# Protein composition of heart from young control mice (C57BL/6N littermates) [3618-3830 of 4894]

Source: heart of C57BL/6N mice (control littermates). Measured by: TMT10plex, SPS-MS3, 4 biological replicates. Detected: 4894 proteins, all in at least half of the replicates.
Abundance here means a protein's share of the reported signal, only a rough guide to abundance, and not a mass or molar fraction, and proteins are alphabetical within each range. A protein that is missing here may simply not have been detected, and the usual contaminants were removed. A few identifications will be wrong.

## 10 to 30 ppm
gene,protein name
Abcb4,Phosphatidylcholine translocator ABCB4
Angptl2,Angiopoietin-related protein 2
Ankrd13a,Ankyrin repeat domain-containing protein 13A
Ap1g1,AP-1 complex subunit gamma-1
Arhgef15,Rho guanine nucleotide exchange factor 15
Armt1,Damage-control phosphatase ARMT1
Asap1,"Arf-GAP with SH3 domain, ANK repeat and PH domain-containing protein 1"
Bcr,Breakpoint cluster region protein
Bloc1s2,Biogenesis of lysosome-related organelles complex 1 subunit 2
Bud13,BUD13 homolog
Ccdc186,Coiled-coil domain-containing protein 186
Cdc34,Ubiquitin-conjugating enzyme E2 R1
Cdh11,Cadherin-11
Cdk5rap2,CDK5 regulatory subunit-associated protein 2
Cdr2l,Cerebellar degeneration-related protein 2-like
Cfp,Properdin
Chd1,Chromodomain-helicase-DNA-binding protein 1
Clcn3,H(+)/Cl(-) exchange transporter 3
Dcaf5,DDB1- and CUL4-associated factor 5
Dda1,DET1- and DDB1-associated protein 1
Dhx16,Pre-mRNA-splicing factor ATP-dependent RNA helicase DHX16
Dkk3,Dickkopf-related protein 3
Dlc1,Rho GTPase-activating protein 7
Dlg5,Disks large homolog 5
Dlgap4,Disks large-associated protein 4
Dmac2l,"ATP synthase subunit s, mitochondrial"
Dnajc30,"DnaJ homolog subfamily C member 30, mitochondrial"
Dnajc4,DnaJ homolog subfamily C member 4
Dnttip1,Deoxynucleotidyltransferase terminal-interacting protein 1
Dpt,Dermatopontin
Eef1akmt2,EEF1A lysine methyltransferase 2
Eif6,Eukaryotic translation initiation factor 6
Elp4,Elongator complex protein 4
Entpd2,Ectonucleoside triphosphate diphosphohydrolase 2
F12,Coagulation factor XII
Fam234a,Protein FAM234A
Fbxo30,F-box only protein 30
Fxn,"Frataxin, mitochondrial"
Fyb1,FYN-binding protein 1
Gab2,GRB2-associated-binding protein 2
Gata4,Transcription factor GATA-4
Gosr1,Golgi SNAP receptor complex member 1
Hemk2,Methyltransferase HEMK2
Herc2,E3 ubiquitin-protein ligase HERC2
Impdh1,Inosine-5'-monophosphate dehydrogenase 1
Itm2b,Integral membrane protein 2B
Itpr1,"Inositol 1,4,5-trisphosphate-gated calcium channel ITPR1"
Kcnq1,Potassium voltage-gated channel subfamily KQT member 1
Krr1,KRR1 small subunit processome component homolog
Lemd2,LEM domain-containing protein 2
Lemd3,Inner nuclear membrane protein Man1
Lrrc39,Leucine-rich repeat-containing protein 39
Lrrn4,Leucine-rich repeat neuronal protein 4
Lsm14b,Protein LSM14 homolog B
Map2,Microtubule-associated protein 2
Map3k20,Mitogen-activated protein kinase kinase kinase 20
Mars2,"Methionine--tRNA ligase, mitochondrial"
Mdm1,Nuclear protein MDM1
Meaf6,Chromatin modification-related protein MEAF6
Med12,Mediator of RNA polymerase II transcription subunit 12
Mfge8,Lactadherin
Mios,GATOR2 complex protein MIOS
Mlxip,MLX-interacting protein
Mmp2,72 kDa type IV collagenase
Mphosph8,M-phase phosphoprotein 8
Mpp2,MAGUK p55 subfamily member 2
Msh2,DNA mismatch repair protein Msh2
Msto1,Protein misato homolog 1
N4bp2,NEDD4-binding protein 2-like 2
Nabp2,SOSS complex subunit B1
Ndrg3,Protein NDRG3
Nfkb2,Nuclear factor NF-kappa-B p100 subunit
Nfx1,Transcriptional repressor NF-X1
Nkrf,NF-kappa-B-repressing factor
Nop9,Nucleolar protein 9
Nt5dc2,5'-nucleotidase domain containing 2
Nt5dc3,5'-nucleotidase domain-containing protein 3
Nup155,Nuclear pore complex protein Nup155
Pafah1b2,Platelet-activating factor acetylhydrolase IB subunit alpha2
Pals1,Protein PALS1
Parp12,Protein mono-ADP-ribosyltransferase PARP12
Pcsk1n,ProSAAS
Pde1c,"Dual specificity calcium/calmodulin-dependent 3',5'-cyclic nucleotide phosphodiesterase 1C"
Pef1,Peflin
Phf8,Histone lysine demethylase PHF8
Pi4k2a,Phosphatidylinositol 4-kinase type 2-alpha
Polr2i,DNA-directed RNA polymerase II subunit RPB9
Ppan,Suppressor of SWI4 1 homolog
Ppp1cb,Serine/threonine-protein phosphatase PP1-beta catalytic subunit
Ppp2r3d,Serine/threonine-protein phosphatase 2A regulatory subunit B'' subunit delta
Pvr,Poliovirus receptor
R3hdm2,R3H domain-containing protein 2
Riox1,Ribosomal oxygenase 1
Rnaseh2b,Ribonuclease H2 subunit B
Rnf25,E3 ubiquitin-protein ligase RNF25
Rpa2,Replication protein A 32 kDa subunit
Rps6kb1,Ribosomal protein S6 kinase beta-1
Sap30l,Histone deacetylase complex subunit SAP30L
Scnm1,Sodium channel modifier 1
Selenof,Selenoprotein F
Slx9,Ribosome biogenesis protein SLX9 homolog
Smg6,Telomerase-binding protein EST1A
Smim8,Small integral membrane protein 8
Stk38l,Serine/threonine-protein kinase 38-like
Stx16,Syntaxin 16
Tbx3,T-box transcription factor TBX3
TCAIM,"T-cell activation inhibitor, mitochondrial"
Thbd,Thrombomodulin
Tjap1,Tight junction-associated protein 1
Tmem126a,Transmembrane protein 126A
Tmem143,Transmembrane protein 143
Tnik,Traf2 and NCK-interacting protein kinase
Tox4/Tox3,TOX high mobility group box family member 4
Uba7,Ubiquitin-like modifier-activating enzyme 7
Ubl7,Ubiquitin-like protein 7
Ufm1,Ubiquitin-fold modifier 1
Vps33b,Vacuolar protein sorting-associated protein 33B
Vti1a,Vesicle transport through interaction with t-SNAREs homolog 1A
Wdr82,WD repeat-containing protein 82
Wipf2,WAS/WASL-interacting protein family member 2
Wwtr1,WW domain-containing transcription regulator protein 1
Zeb1,Zinc finger E-box-binding homeobox 1
Zeb2,Zinc finger E-box-binding homeobox 2
Znf143,Zinc finger protein 143
Znf24,Zinc finger protein 24
Znf521/Znf423,Zinc finger protein 521
Zng1,Zinc-regulated GTPase metalloprotein activator 1

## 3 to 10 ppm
symbol,description
Adprh,ADP-ribosylhydrolase ARH1
Amdhd2,N-acetylglucosamine-6-phosphate deacetylase
Ankrd28,Serine/threonine-protein phosphatase 6 regulatory ankyrin repeat subunit A
Arhgap25,Rho GTPase-activating protein 25
Arl1,ADP-ribosylation factor-like protein 1
Ash2l,Set1/Ash2 histone methyltransferase complex subunit ASH2
Azi2,5-azacytidine-induced protein 2
Bad,Bcl2-associated agonist of cell death
Borcs8,BLOC-1-related complex subunit 8
Brms1l,Breast cancer metastasis-suppressor 1-like protein
Cdk16,Cyclin-dependent kinase 16
Cdkn1c,Cyclin-dependent kinase inhibitor 1C
Chac2,Putative glutathione-specific gamma-glutamylcyclotransferase 2
Ciao2b,Cytosolic iron-sulfur assembly component 2B
COA4,"Cytochrome c oxidase assembly factor 4 homolog, mitochondrial"
Cog6,Conserved oligomeric Golgi complex subunit 6
Coil,Coilin
Copz2,Coatomer subunit zeta-2
Crp,C-reactive protein
Cryl1,Lambda-crystallin homolog
Ctdp1,RNA polymerase II subunit A C-terminal domain phosphatase
Cwc25,Pre-mRNA-splicing factor CWC25 homolog
Cxxc1,CXXC-type zinc finger protein 1
Dctn5,Dynactin subunit 5
Ddx28,Probable ATP-dependent RNA helicase DDX28
Def6,Differentially expressed in FDCP 6
Dhrs7,Dehydrogenase/reductase SDR family member 7
Dtx3,Probable E3 ubiquitin-protein ligase DTX3
Ehmt2,Histone-lysine N-methyltransferase EHMT2
Epc1,Enhancer of polycomb homolog 1
Fam171a1,"Family with sequence similarity 171, member A1"
Fbxl22,F-box and leucine-rich protein 22
Fgd4,"FYVE, RhoGEF and PH domain-containing protein 4"
Fstl1,Follistatin-related protein 1
Fut11,GDP-fucose protein O-fucosyltransferase 4
Gdpgp1,GDP-D-glucose phosphorylase 1
Gigyf1,GRB10-interacting GYF protein 1
Hdac7,Histone deacetylase 7
Hsf1,Heat shock factor protein 1
Ireb2,Iron-responsive element-binding protein 2
Jak1,Tyrosine-protein kinase JAK1
Kdm2a,Lysine-specific demethylase 2A
Khdc4,KH homology domain-containing protein 4
Kri1,Protein KRI1 homolog
Lpin1,Phosphatidate phosphatase LPIN1
Mef2a,Myocyte-specific enhancer factor 2A
Mib2,E3 ubiquitin-protein ligase MIB2
Msl1,Male-specific lethal 1 homolog
Mtcl2,Microtubule cross-linking factor 2
Mtfmt,"Methionyl-tRNA formyltransferase, mitochondrial"
Mxra8,Matrix remodeling-associated protein 8
Nfrkb,Nuclear factor related to kappa-B-binding protein
Nfyc,Nuclear transcription factor Y subunit gamma
Ngrn,Neugrin
Nif3l1,NIF3-like protein 1
Nmd3,60S ribosomal export protein NMD3
Nrbp2,Nuclear receptor-binding protein 2
Nudt13,"NAD(P)H pyrophosphatase NUDT13, mitochondrial"
Pgs1,"CDP-diacylglycerol--glycerol-3-phosphate 3-phosphatidyltransferase, mitochondrial"
Pja2,E3 ubiquitin-protein ligase Praja-2
Prkd2,Serine/threonine-protein kinase D2
Ptprk,Receptor-type tyrosine-protein phosphatase kappa
Pum3,Pumilio homolog 3
Rab12,Ras-related protein Rab-12
Rab5c,Ras-related protein Rab-5C
Rassf2,Ras association domain-containing protein 2
Ric8a,Chaperone Ric-8A
Ripk3,Receptor-interacting serine/threonine-protein kinase 3
Rnf14,E3 ubiquitin-protein ligase RNF14
Setd7,Histone-lysine N-methyltransferase SETD7
Snupn,Snurportin-1
Stt3b,Dolichyl-diphosphooligosaccharide--protein glycosyltransferase subunit STT3B
Tab2,TGF-beta-activated kinase 1 and MAP3K7-binding protein 2
Taf9,Transcription initiation factor TFIID subunit 9
Tbce,Tubulin-specific chaperone E
Thumpd3,tRNA (guanine(6)-N(2))-methyltransferase THUMP3
Tmem11,"Transmembrane protein 11, mitochondrial"
Tpx2,Targeting protein for Xklp2
Trappc9,Trafficking protein particle complex subunit 9
Tsc2,Tuberin
Ubr7,Putative E3 ubiquitin-protein ligase UBR7
Uckl1,Uridine-cytidine kinase-like 1
Vac14,Protein VAC14 homolog
Vti1b,Vesicle transport through interaction with t-SNAREs homolog 1B
Xrcc4,DNA repair protein XRCC4
Znf532,Zinc finger protein 532